**Lamtor2 (Ragulator complex protein LAMTOR2), Mus musculus**

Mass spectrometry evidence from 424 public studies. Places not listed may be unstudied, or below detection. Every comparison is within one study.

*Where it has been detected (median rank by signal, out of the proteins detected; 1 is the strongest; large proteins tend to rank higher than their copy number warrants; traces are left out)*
- splenic red pulp macrophages  #820 of 6400 (1 study)
- Hoxb8-derived macrophages  #800 of 5100 (2 studies, 640 to 960)
- liver-recruited macrophages  #820 of 4600 (1 study)
- macrophages  #910 of 5500 (2 studies, 810 to 1000)
- peritoneal macrophages  #1300 of 6800 (1 study)
- MII oocytes  #1200 of 5200 (3 studies, 790 to 2600)
- RAW264.7 cells  #1200 of 5100 (4 studies, 750 to 3500)
- mIMCD3 cells  #1200 of 5400 (1 study)
- alveolar macrophages  #1100 of 4000 (1 study)
- pancreatic ductal adenocarcinoma xenograft (Homo sapiens with Mus musculus)  #900 of 2800 (1 study)
- intestinal epithelial cells  #1500 of 7300 (1 study)
- preosteoclasts  #1300 of 5600 (1 study)
- cultured microglia  #1500 of 7000 (1 study)
- dentate gyrus  #1200 of 4700 (1 study)
- microglia  #1400 of 6000 (9 studies, middle half 790 to 2500)
- 1-cell embryo  #820 of 2000 (2 studies, 690 to 960)
- reticulocytes  #930 of 2500 (1 study)
- tibialis anterior muscle  #1000 of 3000 (1 study)
- dorsal root ganglion  #1800 of 8800 (2 studies, 1300 to 2300)
- bone marrow-derived macrophages (Mus musculus with Mycobacterium avium)  #890 of 2100 (1 study)
- 2-cell embryo  #830 of 1800 (2 studies, 730 to 920)
- 3T3-L1 adipocytes  #1100 of 3000 (1 study)
- glomerulus  #1700 of 7400 (2 studies, 1000 to 2400)
- calvarial osteoblasts  #1400 of 4800 (1 study)
- bone marrow-derived macrophages  #1300 of 4300 (12 studies, middle half 880 to 2000)
- Th2 cells  #1700 of 7200 (1 study)
- 8-cell embryo  #1000 of 2400 (3 studies, 910 to 2500)
- spinal cord macrophages  #1900 of 8400 (1 study)
- adipose tissue  #1700 of 6500 (1 study)
- peritoneal mast cells  #1400 of 4700 (1 study)
- thymus  #1800 of 7800 (3 studies, 1600 to 3700)
- BV-2 cells  #1900 of 8100 (1 study)
- pancreatic cancer organoids  #1500 of 5100 (1 study)
- B16 cells  #1600 of 5600 (1 study)
- cardiac outflow tract  #1700 of 6200 (1 study)
- bone marrow  #1700 of 5700 (2 studies, 1600 to 1700)
- astrocytes  #1800 of 6800 (2 studies, 1700 to 1900)
- ovary  #1800 of 6900 (2 studies, 1100 to 2500)
- GT1-7 cells  #1400 of 3700 (1 study)
- small cell lung cancer cells  #1700 of 5700 (1 study)
- cortical cultures  #1500 of 4200 (1 study)
- metaphase II oocytes  #930 of 1600 (1 study)
- MutuDC cells  #1800 of 6400 (1 study)
- pancreatic cancer cells  #1900 of 7100 (1 study)
- embryonic fibroblasts  #1800 of 6400 (19 studies, middle half 1500 to 2700)
- hepatoma cells  #2100 of 8600 (1 study)
- skin  #1700 of 5500 (2 studies, 1700 to 1800)
- late 2-cell embryo  #1700 of 5200 (2 studies, 1300 to 2200)
- stomach  #2200 of 8000 (2 studies, 2100 to 2200)
- hematopoietic progenitor cells  #2000 of 6600 (1 study)
- pluripotent stem cells  #2100 of 7000 (1 study)
- blastocyst  #1600 of 4300 (4 studies, 1200 to 3800)
- intestine  #2200 of 7800 (2 studies, 1900 to 2500)
- IMG microglial cells  #2200 of 7700 (2 studies, 1300 to 3100)
- C2C12 myotubes  #1600 of 3700 (4 studies, 540 to 2000)
- cortical cultures (Mus musculus with Human alphaherpesvirus 1)  #1600 of 4100 (1 study)
- γδT17 cells  #2000 of 6100 (1 study)
- bone marrow-derived dendritic cells (Mus musculus with Murine coronavirus)  #1300 of 2600 (1 study)
- oocytes  #1600 of 3700 (3 studies, 1100 to 2400)
- 4-cell embryo  #1600 of 3600 (2 studies, 760 to 2400)
- pancreatic beta cells  #1400 of 2700 (2 studies, 460 to 2300)
- immortalized bone marrow-derived macrophages  #1700 of 3900 (4 studies, 1100 to 4000)
- lung  #2200 of 6600 (9 studies, middle half 2000 to 2800)
- kidney tubules  #2100 of 6100 (2 studies, 1600 to 2600)
- brown adipose tissue  #2000 of 5300 (7 studies, 1000 to 3200)
- activated splenocytes  #1900 of 5000 (1 study)
- cecal submucosal edema  #1300 of 2100 (1 study)
- primary myoblasts  #2000 of 5000 (2 studies, 1600 to 2300)
- muscle-tendon junction  #1600 of 3400 (1 study)
- cortical thymic epithelial cells  #1500 of 2900 (1 study)
- back skin  #1700 of 3600 (1 study)
- bone marrow-derived dendritic cells  #1500 of 2900 (2 studies, 1200 to 1800)
- brain endothelial cells  #2100 of 5500 (3 studies, 1700 to 3100)
- late 1-cell embryo  #2100 of 5200 (2 studies, 1600 to 2600)
- cancer-associated fibroblasts  #2200 of 5500 (1 study)
- bone marrow neutrophils  #1800 of 3700 (2 studies, 1600 to 2000)
- cerebral microvessels  #1400 of 2300 (1 study)
- reprogrammed hepatocytes  #1800 of 3800 (1 study)
- right ventricle  #2000 of 4900 (2 studies, 930 to 3200)
- morula  #1900 of 4300 (2 studies, 990 to 2900)
- Y1 cells  #1700 of 3400 (1 study)
- oocytes and preimplantation embryos  #1500 of 2600 (1 study)
- Neuro-2a cells  #2100 of 5200 (4 studies, 1000 to 3100)
- pancreatic islets  #2800 of 8400 (3 studies, 1800 to 4800)
- MIN6 cells  #2300 of 5600 (2 studies, 1900 to 2600)
- iKras PDAC cells  #2200 of 5100 (1 study)
- Hepa 1-6 cells  #2400 of 6100 (2 studies, 2100 to 2600)
- gonadal white adipocytes  #2600 of 7600 (1 study)
- skeletal muscle  #2000 of 4200 (6 studies, 1400 to 2500)
- heart  #2100 of 4800 (13 studies, middle half 1600 to 2700)
- small intestine  #2600 of 6900 (1 study)
- cardiomyocytes  #2400 of 5800 (2 studies, 1700 to 3100)
- hippocampal neurons  #2700 of 7300 (2 studies, 2400 to 3000)
- activated B cells  #2800 of 7800 (2 studies, 2300 to 3300)
- immortalized macrophages  #2200 of 4900 (1 study)
- lung fibroblasts  #2700 of 7100 (1 study)
- right atrium  #2400 of 5500 (2 studies, 1400 to 3300)
- LLC cells  #2400 of 5500 (1 study)
- prostate  #1800 of 3100 (2 studies, 1600 to 1900)
- neural stem cells  #2600 of 6500 (2 studies, 2000 to 3200)
- rectus femoris muscle  #1700 of 2700 (1 study)
- peritoneal exudate cells  #2200 of 4700 (1 study)
- preMegE bone marrow progenitors  #2100 of 4200 (1 study)
- NSC-34 cells  #2600 of 6300 (1 study)
- embryo  #2500 of 5400 (2 studies, 1900 to 3100)
- gastrocnemius muscle  #2300 of 4700 (2 studies, 2100 to 2500)
- spleen  #2900 of 7500 (9 studies, middle half 1600 to 3800)
- lens fiber cells  #1600 of 2400 (1 study)
- kidney medullary cells  #2200 of 4200 (1 study)
- mast cells  #2800 of 6600 (1 study)
- jejunum  #2500 of 5400 (3 studies, 1800 to 3200)
- neocortex  #2500 of 5100 (1 study)
- cortical neurons  #2600 of 5800 (4 studies, 1000 to 3000)
- synovial fluid cells  #1900 of 3100 (1 study)
- left atrium  #2500 of 5300 (2 studies, 1400 to 3600)
- kidney  #2600 of 5700 (13 studies, middle half 2300 to 2800)
- retina  #2700 of 5800 (5 studies, 2000 to 3600)
- neural retina  #2800 of 6200 (2 studies, 2100 to 3500)
- blood progenitor cells  #3200 of 8300 (1 study)
- brain  #2700 of 5900 (20 studies, middle half 1900 to 3700)
- C2C12 cells  #2800 of 6100 (2 studies, 1700 to 3800)
- granulosa cells  #2000 of 3200 (1 study)
- embryonic stem cells  #2600 of 5200 (19 studies, middle half 1700 to 3200)
- fibroblasts  #2900 of 6400 (2 studies, 2600 to 3200)
- soleus muscle  #2500 of 4900 (4 studies, 1600 to 3100)
- heart infarct border zone  #1900 of 2900 (1 study)
- preCFU-E bone marrow progenitors  #2400 of 4400 (1 study)
- glomeruli  #3600 of 9700 (1 study)
- paw skin  #3000 of 6900 (2 studies, 2900 to 3200)
- N9 microglia  #2900 of 6300 (1 study)
- spleen T cells  #2100 of 3300 (1 study)
- skin fibroblasts  #2700 of 5400 (1 study)
- full-grown oocytes  #2100 of 3200 (2 studies, 1200 to 2900)
- pancreas  #3200 of 7400 (2 studies, 2500 to 3800)
- T cells  #3100 of 6800 (2 studies, 3000 to 3100)
- neuroblastoma tumor  #3400 of 8200 (2 studies, 2300 to 4500)
- CD8+ T cells  #3100 of 6800 (10 studies, middle half 2900 to 4100)
- subcutaneous white adipose tissue  #3100 of 6900 (2 studies, 2900 to 3300)
- hepatocytes  #3200 of 7100 (2 studies, 3100 to 3300)
- AML12 cells  #2900 of 5800 (2 studies, 2400 to 3300)
- cortical neurons (Mus musculus with West Nile virus)  #2600 of 4800 (1 study)
- pericytes  #2700 of 5000 (1 study)
- visceral adipose tissue  #3600 of 8700 (1 study)
- Th17 cells  #2100 of 3100 (1 study)
- left ventricle  #2700 of 4900 (4 studies, 940 to 3300)
- sciatic nerve  #3100 of 6700 (4 studies, 2200 to 3500)
- epididymal white adipose tissue  #2900 of 5500 (4 studies, 2700 to 3000)
- sperm  #2500 of 4200 (1 study)
- CD4+ T cells  #3200 of 6600 (6 studies, 1700 to 4600)
- gastric epithelial cells  #2600 of 4400 (1 study)
- tendon  #2400 of 3600 (1 study)
- bEnd.3 cells  #2900 of 5300 (2 studies, 2600 to 3300)
- Hoxb8-derived neutrophils  #2500 of 3900 (1 study)
- colon  #3800 of 8800 (3 studies, 3700 to 3800)
- lung adenocarcinoma cells  #3000 of 5500 (1 study)
- cerebellum  #3300 of 6700 (4 studies, 2100 to 4100)
- B cells  #3300 of 6800 (2 studies, 3200 to 3400)
- alveolar type 2 cells  #2500 of 3700 (1 study)
- J774A.1 cells  #3100 of 5900 (1 study)
- cytotoxic T cells  #3300 of 6700 (4 studies, 2600 to 3800)
- thalamus  #3800 of 8800 (1 study)
- subcutaneous adipose tissue  #3800 of 8700 (1 study)
- muscle  #2400 of 3500 (1 study)
- testis  #3500 of 7200 (5 studies, 280 to 4100)
- bone marrow pro/pre-B cells  #2700 of 4200 (1 study)
- liver  #3200 of 5800 (35 studies, middle half 2700 to 3600)
- anterior presomitic mesoderm  #3600 of 7500 (1 study)
- Pfa1 cells  #2700 of 4100 (1 study)
- B16-F10 cells  #3600 of 7400 (1 study)
- ML-1 cells  #3500 of 7000 (1 study)
- NIH-3T3 cells  #3000 of 4900 (5 studies, 2000 to 3900)
- lung neutrophils  #2800 of 4200 (1 study)
- head  #3300 of 5800 (1 study)
- cortical GFP-negative cells  #2900 of 4700 (1 study)
- forearm bone  #3400 of 6400 (1 study)
- somites  #3800 of 7500 (1 study)
- heart left ventricle  #3000 of 4600 (2 studies, 2800 to 3200)
- hypothalamus  #3700 of 7100 (3 studies, 3300 to 4200)
- cerebral cortex  #3600 of 6700 (8 studies, middle half 3000 to 3900)
- cortex  #3300 of 5400 (2 studies, 2300 to 4300)
- MH22a cells  #3600 of 6300 (1 study)
- hippocampus  #3400 of 5800 (19 studies, middle half 2500 to 3800)
- colon (Mus musculus with Citrobacter rodentium)  #3100 of 4700 (1 study)
- spinal cord  #3300 of 5400 (2 studies, 2200 to 4500)
- retinal progenitor cells  #3100 of 4700 (1 study)
- femur  #3600 of 6200 (1 study)
- cortical astrocytes  #3700 of 6500 (1 study)
- spermatocytes  #3800 of 7000 (1 study)
- primary neurons  #4400 of 9200 (1 study)
- striatum  #3700 of 6500 (5 studies, 2200 to 5600)
- tenocytes  #3700 of 6200 (1 study)
- pelvis  #3700 of 6100 (1 study)
- spinal cord stem cell cultures  #3300 of 4900 (1 study)
- lung tumor  #3500 of 5500 (1 study)
- colon epithelium (Mus musculus with Citrobacter rodentium)  #3800 of 6300 (1 study)
- AML cells  #3600 of 5600 (1 study)
- prefrontal cortex  #3900 of 6300 (2 studies, 3700 to 4000)
- gastruloids  #3500 of 5000 (1 study)
- thoracic aorta  #4300 of 7900 (1 study)
- liver sinusoidal endothelial cells  #3900 of 6500 (1 study)
- colon epithelial cells  #3900 of 6200 (2 studies, 2500 to 5200)
- round spermatids  #3600 of 5200 (1 study)
- BMA3.1A7 cells  #3700 of 5500 (1 study)
- E0771 cells  #3900 of 6000 (1 study)
- posterior presomitic mesoderm  #4400 of 7400 (1 study)
- LM3 cells  #3900 of 5800 (1 study)
- embryo head  #4500 of 7400 (1 study)
- muscle stem cells  #4400 of 6900 (1 study)
- kidney glomerulus  #5100 of 8800 (1 study)
- lymph node T cells  #4700 of 7000 (1 study)
- mammary xenograft tumor (Homo sapiens with Mus musculus)  #5400 of 8100 (1 study)

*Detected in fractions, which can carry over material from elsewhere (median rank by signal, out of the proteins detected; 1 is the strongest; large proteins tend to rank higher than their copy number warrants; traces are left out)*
- E0771 LM2 cells, plasma membrane  #310 of 3300 (1 study)
- gonadal white adipocytes, culture medium  #540 of 6900 (1 study)
- RAW264.7 cells, phagosomes  #390 of 2800 (1 study)
- GT1-7 cells, light organelle pellet  #580 of 3500 (1 study)
- small intestinal epithelial cells, membranes  #780 of 6400 (1 study)
- brain microvessels, microvascular fragments  #1300 of 9100 (1 study)
- hepatic stellate cells, membranes  #980 of 3900 (1 study)
- cortical neuron soma, soma  #1300 of 5800 (1 study)
- bone marrow, membranes  #1600 of 8500 (1 study)
- cortical neuron neurites, neurites  #1300 of 4500 (1 study)

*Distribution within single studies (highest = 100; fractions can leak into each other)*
- late 2-cell embryo 100, 4-cell embryo 82, 8-cell embryo 81, morula 69, down to blastocyst 45

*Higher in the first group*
- 12 weeks high-fat diet vs chow diet, in wild type — brown adipose tissue of mice — 2.1× (n=4)
- COX10 knockout vs wild type — gastrocnemius muscle of adult male mice — 1.6× (n=3)
- day 4 neutrophils vs day 0 progenitors, control cells — neutrophils differentiated from mouse Hoxb8 cells for 4 days vs mouse Hoxb8 cell-derived progenitors, before differentiation — 1.9× (n=3)
- liver-specific Lonp1 knockout vs wild type — liver of mice — 1.7× (n=3)
- hepatocyte-specific Atg7 knockout vs control — cytoplasmic fraction of livers from 3-month-old C57BL/6 mice — 1.8×
- day 21 vs day 7 of osteogenic differentiation — matrix vesicles isolated from extracellular matrix of MC3T3-E1 mouse osteoblast cultures — 1.4× (n=3)
- Cln3Δex7/8 homozygous vs control, at 3 months of age — acutely isolated (CD11b MACS) microglia from mice — 1.9× (n=5)
- beta-cell Vps41 knockout vs floxed control — pancreatic islets of female mice — 1.6× (n=3)
- smooth muscle-specific LRP1 knockout vs wild type — superior mesenteric artery of 14-week-old mice — quantified only in LRP1 knockout (n=4)
- human aromatase overexpression (AROM+) vs wild type — testis of 11-month-old male mice — 2.8× (n=3)

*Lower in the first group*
- anti-CD40 + IL-4 (40 h) vs naive — B cells purified from lymph nodes of adult C57BL/6 mice — 1.6× (n=3)
- blastocyst vs full-grown oocyte — blastocysts from C57BL/6J female x PWK/PhJ male mice, cultured in vitro from 8-cell embryos vs full-grown oocytes of C57BL/6J female mice — 1.8× (n=2)
- Emc3 knockout vs floxed control — brown adipose tissue of mice — 1.7× (n=3)
- wild-type C. rodentium-attached cells (6 dpi) vs uninfected — EpCAM+ colonic epithelial cells sorted from distal colon of C57BL/6 mice — 1.4× (n=3)
- LPS (6 h) vs untreated — immortalized mouse macrophages (wild type) — 1.6× (n=3)
- LPS (24 h) vs untreated, in MARCKS knockout cells — immortalized mouse macrophages with CRISPR MARCKS knockout — 1.7× (n=3)
- AEP knockout vs wild type — kidney lysosomal fractions of mice — 2× (n=3)
- IL-4 and IL-33 vs untreated — cultured primary mouse mast cells — 1.6× (n=4)
- tirapazamine-resistant subline (kept in 5 µM tirapazamine) vs parental line — mouse MH22a hepatoma cells — 1.4× (n=3)
- 4F mini-oocytes (day 21) vs in vivo fully grown oocytes — oocyte-like cells (mini-oocytes) induced in culture from mouse embryonic stem cells vs fully grown oocytes collected from ovaries of mice — 3.6× (n=3)
- postnatal day 5 vs day 2 — oocytes isolated from mouse ovaries — 1.7× (n=6)
- round spermatids vs late diplotene spermatocytes — sorted male germ cells from mouse testis — 1.9× (n=3)
- early pachytene vs zygotene spermatocytes — sorted male germ cells from mouse testis — 2.2× (n=3)
- pathogenic Th2 (TSLP + anti-GITR) vs classical Th2 polarisation, in HDAC1 knockout cells — in vitro polarised CD4+ T cells from spleen and lymph nodes of mice — 1.3× (n=4)

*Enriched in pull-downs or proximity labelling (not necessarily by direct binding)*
- LysoTag lysosome IP vs mock IP, wild-type VPS35 — anti-HA pull-downs from immortalized mouse embryonic fibroblasts — 38× (n=6)
- LysoTag lysosome IP vs mock IP, VPS35 D620N — anti-HA pull-downs from immortalized mouse embryonic fibroblasts — 45× (n=6)
- LysoTag lysosome IP vs mock IP — anti-HA pull-downs from homozygous VPS35 D620N knock-in mouse embryonic fibroblasts — 20× (n=6)
- LysoTag (L+) lysosome IP vs control (L-) IP — lysosome immunoprecipitates from liver of adult mice — 200× (n=3)
- TMEM192-3xHA anti-HA LysoIP vs untagged background, cells without human APOE — anti-HA lysosome immunoprecipitates from mouse Neuro-2a neuroblastoma cells — 40× (n=3)
- TMEM192-3xHA anti-HA LysoIP vs untagged background, cells expressing human APOE3 — anti-HA lysosome immunoprecipitates from mouse Neuro-2a neuroblastoma cells — 28× (n=3)
- TMEM192-3xHA anti-HA LysoIP vs untagged background, cells expressing human APOE4 — anti-HA lysosome immunoprecipitates from mouse Neuro-2a neuroblastoma cells — 49× (n=3)

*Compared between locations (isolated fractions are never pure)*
- MoVes vs large EVs — extracellular vesicles from mouse 4T1 breast cancer cells — 1.7× lower (n=3)
- isolated brain endothelial cells vs full brain tissue — Mus musculus — 1.5× higher (n=4)
- dorsal spinal cord vs dorsal root ganglia — Mus musculus — 1.6× lower (n=6)
- liver vs brain — Mus musculus — 1.3× lower (n=2)
- lung vs kidney — Mus musculus — 1.8× higher (n=3)
- sorted mast cells vs total peritoneal exudate cells — Mus musculus — 2.5× higher (n=6)
- pDC vs cDC2 — Mus musculus — 3.7× higher (n=4)